## Carnitine and acylcarnitines in cultured human glioma neurospheres

Tumor neurospheres derived from human glioma were grown in culture, collected by rapid filtration and a quick water wash, then flash-frozen in liquid nitrogen to stop metabolism. Free carnitine and its fatty acyl esters were measured by targeted reversed-phase LC-MS/MS. Acylcarnitines shuttle fatty acids into mitochondria for beta-oxidation and also reflect the balance of short-chain acyl-CoA pools.

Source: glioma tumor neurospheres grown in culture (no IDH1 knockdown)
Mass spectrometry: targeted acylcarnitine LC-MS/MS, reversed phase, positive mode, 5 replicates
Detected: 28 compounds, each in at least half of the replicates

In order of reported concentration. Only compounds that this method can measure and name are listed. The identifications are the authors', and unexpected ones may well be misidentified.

Carnitine; CAR 2:0; CAR 3:0; CAR 4:0; Isovalerylcarnitine; CAR 18:2;OH; CAR 20:3; CAR 16:1; CAR 16:0; CAR 14:1; CAR 16:0;OH; CAR 10:0; CAR 20:1; CAR 12:1; CAR 14:0.
CAR 14:0;OH; CAR 8:0; CAR 6:0; Glutarylcarnitine; CAR 20:4; CAR 18:2; CAR 12:0;OH; CAR 18:0; CAR 8:1; CAR 14:2; CAR 20:2; CAR 12:0; CAR 18:1.

Free carnitine and acetylcarnitine make up most of the measured pool. Short-chain species such as propionyl- and butyrylcarnitine come next, and long-chain acylcarnitines are present at much lower levels.